Title: si:dkeyp-69e1.8, Si:dkeyp-69e1.8, Danio rerio [A0A8M2BB16]

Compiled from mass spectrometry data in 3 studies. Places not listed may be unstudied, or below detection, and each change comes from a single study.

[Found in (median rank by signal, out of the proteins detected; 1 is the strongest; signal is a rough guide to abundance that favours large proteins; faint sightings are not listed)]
PAC2 cells — rank 1800 of 6400 (1 study)
atrium — rank 2200 of 5300 (1 study)
ventricle — rank 2400 of 5000 (1 study)
larval trunk — rank 3600 of 6800 (1 study)